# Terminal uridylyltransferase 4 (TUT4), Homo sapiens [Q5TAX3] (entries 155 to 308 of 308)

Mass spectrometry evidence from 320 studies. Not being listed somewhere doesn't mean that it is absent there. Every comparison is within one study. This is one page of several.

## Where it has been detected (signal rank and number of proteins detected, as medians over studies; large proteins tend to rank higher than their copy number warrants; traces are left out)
- HFFF-TERT fibroblasts (Homo sapiens with Vaccinia virus): no. 4000 of 6900 (2 studies, 3800 to 4200)
- blastocyst: no. 3600 of 5800 (1 study)
- mesenchymal stem cells: no. 4200 of 7500 (1 study)
- iPSC-derived dopaminergic neurons: no. 4500 of 8800 (1 study)
- HFFF2 cells (Homo sapiens with Human betaherpesvirus 5): no. 4000 of 6800 (1 study)
- bone marrow mesenchymal stem cells: no. 4100 of 7100 (1 study)
- HepG2 cells: no. 4300 of 7900 (8 studies, middle half 2600 to 5000)
- SUM159PT cells: no. 3900 of 6400 (3 studies, 3700 to 4400)
- DLD-1 cells: no. 4600 of 8900 (3 studies, 320 to 6400)
- medulloblastoma: no. 4300 of 7700 (2 studies, 3800 to 4800)
- HT-1080 cells: no. 4500 of 8500 (2 studies, 4100 to 4900)
- liver metastasis: no. 4100 of 7000 (1 study)
- HCT116 cells: no. 4400 of 7800 (7 studies, 780 to 5400)
- fibroblasts: no. 4300 of 7300 (1 study)
- MOLT-4 cells: no. 3900 of 6100 (1 study)
- fibroblasts (Homo sapiens with Murine respirovirus): no. 4300 of 7300 (1 study)
- iPSC-derived cardiac cells: no. 4100 of 6800 (1 study)
- kidney tubular epithelial cells: no. 4800 of 9200 (1 study)
- osteoblasts: no. 4300 of 7100 (1 study)
- SK-N-BE(2) cells: no. 4400 of 7600 (1 study)
- A549 cells: no. 4300 of 7200 (10 studies, middle half 3900 to 5200)
- HaCaT cells: no. 4600 of 8100 (2 studies, 2900 to 6200)
- retinal pigment epithelium: no. 4300 of 7100 (1 study)
- OV231 cells: no. 4400 of 7200 (1 study)
- Ramos cells: no. 4300 of 6800 (1 study)
- GAMG cells: no. 4300 of 7000 (2 studies, 3600 to 5000)
- A375R cells: no. 3900 of 5600 (1 study)
- K029A cells: no. 4300 of 6600 (1 study)
- HFFF-TERT fibroblasts (Homo sapiens with human cytomegalovirus): no. 4500 of 7300 (1 study)
- HUVEC-CS cells: no. 4100 of 5900 (1 study)
- DAOY cells: no. 4400 of 7000 (1 study)
- HFFF2 cells: no. 4300 of 6700 (1 study)
- iPSC-derived retinal pigment epithelium: no. 4600 of 7600 (1 study)
- medulloblastoma tumor: no. 4900 of 8300 (1 study)
- SW480 cells: no. 4700 of 7400 (4 studies, 500 to 6100)
- iPSC-derived astrocytes (Homo sapiens with JC polyomavirus): no. 4700 of 7600 (1 study)
- cerebral organoids: no. 4700 of 7500 (3 studies, 2800 to 5200)
- A549-ACE2 cells: no. 4400 of 6300 (1 study)
- SW620 cells: no. 4700 of 7300 (2 studies, 4500 to 4900)
- lymphoma cell lines: no. 5300 of 9100 (1 study)
- MDA-MB-468 cells: no. 4500 of 6700 (3 studies, 3500 to 4700)
- ARPE-19 cells: no. 5100 of 8300 (1 study)
- colorectal cancer organoids: no. 4500 of 6400 (1 study)
- KM12C cells: no. 4600 of 6800 (1 study)
- 1BR3-hTERT cells: no. 4800 of 7400 (1 study)
- OECM-1 cells: no. 4600 of 6700 (1 study)
- A549-hACE2 cells: no. 4600 of 6700 (1 study)
- MEL202 R625G-DEG cells: no. 5000 of 7900 (1 study)
- OVCAR-3 cells: no. 5300 of 8700 (2 studies, 4700 to 6000)
- synovial membrane: no. 4800 of 7000 (1 study)
- COR-L24 cells: no. 5300 of 8500 (1 study)
- BT-20 cells: no. 5200 of 8100 (1 study)
- Flp-In 293 cells: no. 5100 of 7700 (1 study)
- 293T cells (Homo sapiens with Severe acute respiratory syndrome coronavirus 2): no. 5300 of 7600 (1 study)
- 293T cells: no. 5300 of 7600 (1 study)
- leukemic stem/progenitor cells: no. 5400 of 7800 (1 study)
- KYSE-270 cells: no. 5700 of 8300 (1 study)
- PSN1 cells: no. 6200 of 8900 (1 study)
- colorectal tumor: no. 6700 of 10000 (1 study)

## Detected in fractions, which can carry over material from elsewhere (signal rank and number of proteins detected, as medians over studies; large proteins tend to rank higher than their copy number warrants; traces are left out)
- N/TERT keratinocytes, cell surface: no. 190 of 2800 (1 study)
- glioblastoma cells, mitochondria-associated membranes: no. 1700 of 7500 (1 study)
- HEK293T cells, microsomes: no. 1500 of 5600 (1 study)

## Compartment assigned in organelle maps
- nucleus: U2OS cells, iNeurons
- cytoplasmic ribonucleoprotein granule: HEK293 cells
- ribosome and other large protein complexes: A549 cells
- ribosome and protein complexes: A549 cells

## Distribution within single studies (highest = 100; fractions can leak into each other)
- HCC1187 cells 100, BT-549 cells 73, HCC1954 cells 50, HCC1569 cells 50, down to LCC2 cells 24
- CAL-51 cells 100, MDA-MB-157 cells 98, SUM149PT cells 87, HCC1143 cells 85, down to MCF7 cells 34
- embryoid bodies 100, induced pluripotent stem cells 69, foreskin fibroblasts 41
- induced pluripotent stem cells 100, RKO cells 68, HT-29 cells 41
- embryoid bodies 100, embryonic stem cells 77, foreskin fibroblasts 56
- HEK293T cells 100, U2OS cells 81, RPE1 cells 54, HCT116 cells 54
- K562 cells 100, LPS141 cells 94, A431 cells 71, NCI-H2030 cells 66, down to SK-MEL-2 cells 35
- PANC-1 cells 100, MIA PaCa-2 cells 27, Panc 10.05 cells 23, SW1990 cells 15, down to HPAC cells 6

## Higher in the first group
- 22Rv1 prostate cancer cells vs benign RWPE-1 cells, both in MEM, in human 22Rv1 prostate cancer cells vs human RWPE-1 benign prostate epithelial cells: 1.7x (n=3)
- 24 h after induction vs uninduced, both DMSO vehicle, in chromatin fraction of human BLaER1 cells: 2.2x (n=3)
- embryoid bodies vs iPSCs, in embryoid bodies differentiated from human hi12 iPSCs vs human hi12 induced pluripotent stem cells: 1.4x (n=3)
- gefitinib-resistant HCC827/GR vs parental HCC827, in human HCC827 lung adenocarcinoma cells: 1.8x (n=3)
- HNF4A DNA-binding domain deletion vs wild type, at day 9, in hepatic progenitor cells (day 9 of differentiation) derived from human embryonic stem cells: 2.1x (n=4)
- iPSC 201B7 vs parental dermal fibroblasts, in human induced pluripotent stem cells 201B7 vs human dermal fibroblasts HDF1388 in culture: 1.6x (n=3)
- day 4 of differentiation vs day 0 iPSCs, in human Ff-I01 iPSCs differentiated into hepatocyte-like cells in 2D culture: 1.8x (n=2)
- day 11 of differentiation vs day 0 iPSCs, in human Ff-I01 iPSCs differentiated into hepatocyte-like cells in 2D culture: 1.4x (n=3)
- day 13 of differentiation vs day 0 iPSCs, in human Ff-I01 iPSCs differentiated into hepatocyte-like cells in 2D culture: 1.3x (n=3)
- day 15 of differentiation vs day 0, wild type, in human LUHMES cells differentiated towards neurons in culture: 2x (n=3)
- large cell neuroendocrine carcinoma vs adenocarcinoma, in early-stage non-small cell lung cancer tumours: 1.4x (n=10)
- BCL2 inhibitor (72 h) vs DMSO, in human high-grade serous ovarian cancer cells: 2x (n=3)
- PC3 prostate cancer cells vs benign RWPE-1 cells, both in MEM, in human PC3 prostate cancer cells vs human RWPE-1 benign prostate epithelial cells: 1.8x (n=3)
- KSFM vs MEM culture medium in RWPE-1 cells, in human RWPE-1 benign prostate epithelial cells: 1.7x (n=3)
- 10 µM TBBPA vs DMSO (8 days), in in vitro differentiated human SGBS adipocytes: 2.1x (n=4)
- 10 µM TCBPA vs DMSO (8 days), in in vitro differentiated human SGBS adipocytes: 1.7x (n=4)
- differentiated vs undifferentiated, wild type, in human SH-SY5Y neuroblastoma cells: 1.9x (n=3)

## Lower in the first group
- DZNep vs vehicle, mock-infected, in human A549-ACE2 cells: quantified only in mock vehicle (n=4)
- DZNep vs vehicle, SARS-CoV infected, in human A549-ACE2 cells: quantified only in SARS-CoV vehicle (n=4)
- EBV infection (4 days) vs uninfected, in primary B cells isolated from human peripheral blood and cultured: 1.3x (n=3)
- EBV infection (7 days) vs uninfected, in primary B cells isolated from human peripheral blood and cultured: 1.4x (n=3)
- EBV infection (14 days) vs uninfected, in primary B cells isolated from human peripheral blood and cultured: 1.5x (n=3)
- EBV infection (28 days) vs uninfected, in primary B cells isolated from human peripheral blood and cultured: 1.8x (n=3)
- hypoxia (1% O2, 1 week) vs normoxia (21% O2), in human HEK293 wild-type cells: 1.6x (n=3)
- MG132 vs DMSO in cysteine-free medium, in human HEK293T cells: 1.8x (n=4)
- Torin2 (24 h) vs DMSO, in human HMC3 microglial cells: 3.7x (n=3)
- DMAG-17 (3 days) vs untreated, in proliferative early-passage human IMR90 lung fibroblasts: 1.7x (n=3)
- Ngn2-induced neurons (18 days) vs hiPSCs, in human hiPSC-derived Ngn2-induced neurons vs human hiPSCs: 2.4x (n=2)
- iPSC-derived endothelial cells (day 21) vs undifferentiated iPSCs, in human iPSC-derived endothelial cells vs human induced pluripotent stem cells: 3.6x (n=3)
- 100 nM CG-428 (2 h) vs DMSO, in human KM-12 colorectal cancer cells: 1.9x (n=3)
- palbociclib (7 days) vs DMSO, in serum-containing medium, in human MDA-MB-231 breast cancer cells: 1.4x (n=2)
- palbociclib (7 days) vs DMSO, serum-free medium for the last 24 h, in human MDA-MB-231 breast cancer cells: 1.4x (n=3)
- doxycycline-induced CDS2 knockout vs DMSO vehicle, in human OMM2.5 uveal melanoma cells expressing Cas9 with a doxycycline-inducible CDS2 sgRNA: 1.3x (n=3)
- PRLX-93936 (500 nM, 10 h) vs DMSO, in human PANC-1 pancreatic cancer cells: 1.7x (n=3)
- 12 h after enzymatic dissociation vs undissociated monolayer, in human induced pluripotent stem cell-derived retinal pigment epithelium monolayers: 1.4x (n=3)
- MPP8 knockout vs non-targeting control, in human SK-N-BE2 neuroblastoma cells expressing Cas9: quantified only in NTC control (n=3)
- BAP1 overexpression vs control, in trophoblast organoids derived from human trophoblast stem cells: 2.1x (n=3)

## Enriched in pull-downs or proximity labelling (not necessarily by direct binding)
- FLAG-SPSB1 pull-down vs empty vector pull-down, in anti-FLAG pull-downs from human 293FT cells: 13x (n=4)
- TCL1A antibody pull-down vs IgG isotype control, in immunoprecipitates from human chronic lymphocytic leukemia cells vs immunoprecipitates from human B-cell lysates: quantified only in CLL TCL1A IP (n=3)
- 45S rRNA FISH+ labeling vs control, in streptavidin pull-downs of biotinylated proteins from fixed human cultured cells: quantified only in 45S rRNA FISH+ (n=3)
- BirA-ADAR1 p110 EAA mutant vs BirA-GFP, untreated, in BioID proximity-labeling pull-downs from human Flp-In T-REx 293 cells: quantified only in p110 EAA untreated (n=3)
- BirA-ADAR1 p110 EAA mutant vs BirA-GFP, both interferon alpha 2a treated, in BioID proximity-labeling pull-downs from human Flp-In T-REx 293 cells: quantified only in p110 EAA IFN (n=3)
- BirA-ADAR1 p150 vs BirA-GFP, untreated, in BioID proximity-labeling pull-downs from human Flp-In T-REx 293 cells: quantified only in p150 untreated (n=3)
- BirA-ADAR1 p150 vs BirA-GFP, both interferon alpha 2a treated, in BioID proximity-labeling pull-downs from human Flp-In T-REx 293 cells: quantified only in p150 IFN (n=3)
- BirA-ADAR1 p150 EAA mutant vs BirA-GFP, both interferon alpha 2a treated, in BioID proximity-labeling pull-downs from human Flp-In T-REx 293 cells: quantified only in p150 EAA IFN (n=3)
- TurboID-SCAPER pull-down vs untagged cells, both with combretastatin A4, in streptavidin pull-downs of biotinylated proteins from human Flp-In T-REx HEK293 cells: 5.1x (n=2)
- organic solvent extraction of cross-linked nucleic acid-protein complexes vs total cell lysate, in human 293T cells: 8.1x (n=3)
- wild-type TTP-APEX2 pull-down vs GFP-APEX2 control, in streptavidin pull-downs of APEX2-labelled proteins from doxycycline-induced human HEK293T cells expressing APEX2 fusion constructs: 2.4x (n=3)
- APEX2-CCNF biotinylation with biotin-phenol vs without biotin-phenol, in streptavidin pull-downs from human SH-SY5Y cells stably expressing myc-APEX2-CCNF: quantified only in with biotin-phenol (n=3)
- anti-TBC1D4 pull-down (basal) vs control IgG, in anti-TBC1D4 immunoprecipitates from human skeletal muscle: quantified only in Basal (n=4)
- anti-TBC1D4 pull-down (insulin-stimulated) vs control IgG, in anti-TBC1D4 immunoprecipitates from human skeletal muscle: quantified only in Insulin (n=4)

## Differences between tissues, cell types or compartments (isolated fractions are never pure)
- nucleus vs cytosol, resting cells, in Homo sapiens CD4+ T cells: 3.3x lower (n=3)
- membrane/organelle fraction vs cytosol, resting cells, in Homo sapiens CD4+ T cells: 2.1x lower (n=3)
- fibroblasts vs iPSCs, in Homo sapiens: 1.7x lower (n=3)
- foreskin fibroblasts vs H9 embryonic stem cells, in Homo sapiens: 1.4x lower (n=3)
- foreskin fibroblasts vs HS980 embryonic stem cells, in Homo sapiens: 1.3x lower (n=3)
- HT-29 cells vs iPSCs, in Homo sapiens: 2.4x lower (n=3)
- HUVECs vs iPSCs, in Homo sapiens: 6.1x lower (n=3)
- liver sinusoidal endothelial cells vs hepatocytes, in Homo sapiens: quantified only in Hepatocytes (n=3)
- RKO cells vs iPSCs, in Homo sapiens: 1.5x lower (n=3)

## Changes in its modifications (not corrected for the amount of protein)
- S104 phosphorylation (Q5TAX3): 30 min anti-IgM stimulation vs unstimulated, both with DMSO solvent, in human BL-2 Burkitt lymphoma cells: 1.6x lower (n=2)
- S104 phosphorylation (Q5TAX3): brigatinib (2.5 µM, 24 h) vs untreated, in human OVCAR-8 ovarian cancer cells: 1.4x higher (n=3)
- S104 phosphorylation (Q5TAX3): vvDD-IL2 vaccinia virus infection vs mock, in human PANC-1 pancreatic carcinoma cells: 1.7x lower (n=4)
- S1323 phosphorylation (Q5TAX3): vvDD-IL2 vaccinia virus infection vs mock, in human PANC-1 pancreatic carcinoma cells: 1.7x lower (n=4)
- S1323 phosphorylation (Q5TAX3): 4 days vs 0 min of differentiation, in human pluripotent stem cells differentiating into cerebral organoids: 1.6x higher (n=4)
- S1323 phosphorylation (Q5TAX3): 8 days vs 0 min of differentiation, in human pluripotent stem cells differentiating into cerebral organoids: 1.6x higher (n=4)
- S156 phosphorylation (Q5TAX3): 30 min anti-IgM stimulation vs unstimulated, both with DMSO solvent, in human BL-2 Burkitt lymphoma cells: 1.5x higher (n=2)
- S156 phosphorylation (Q5TAX3): LB-100 (4 µM, 12 h) vs untreated, in human SW-480 colorectal adenocarcinoma cells: 1.9x higher (n=4)
- S209 phosphorylation (Q5TAX3): cisplatin for 24 h vs untreated, V5 control cells, in human OVCAR5 ovarian cancer cells: 1.8x lower (n=4)
- S209 phosphorylation (Q5TAX3): cisplatin for 24 h vs untreated, V5-CT45 cells, in human OVCAR5 ovarian cancer cells: 2x lower (n=4)
- S209 phosphorylation (Q5TAX3): vvDD-IL2 vaccinia virus infection vs mock, in human PANC-1 pancreatic carcinoma cells: 1.3x lower (n=4)
- S209 phosphorylation (Q5TAX3): DYRK1B-SFB overexpression (doxycycline, 36 h) vs DYRK1B control line, in human RPE1 epithelial cells: 2.7x lower (n=2)
- S49 phosphorylation (Q5TAX3): CT45 siRNA vs control siRNA, untreated, in human 59M ovarian cancer cells: 2.4x lower (n=4)
- S49 phosphorylation (Q5TAX3): CT45 siRNA vs control siRNA, carboplatin, in human 59M ovarian cancer cells: 1.9x lower (n=4)
- S49 phosphorylation (Q5TAX3): SARS-CoV-2 infection (24 h) vs mock, in human A549-ACE2 cells: 2.1x lower (n=3)
- S49 phosphorylation (Q5TAX3): vvDD-IL2 vaccinia virus infection vs mock, in human PANC-1 pancreatic carcinoma cells: 1.4x lower (n=4)
- S49 phosphorylation (Q5TAX3): DYRK1B-SFB overexpression (doxycycline, 36 h) vs DYRK1B control line, in human RPE1 epithelial cells: 1.4x lower (n=2)
- S49 phosphorylation (Q5TAX3): 4 days vs 0 min of differentiation, in human pluripotent stem cells differentiating into cerebral organoids: 1.5x higher (n=4)
- S49 phosphorylation (Q5TAX3): 8 days vs 0 min of differentiation, in human pluripotent stem cells differentiating into cerebral organoids: 1.9x higher (n=4)
- S54 phosphorylation (Q5TAX3): 30 min anti-IgM stimulation vs unstimulated, both with DMSO solvent, in human BL-2 Burkitt lymphoma cells: 2.7x higher (n=2)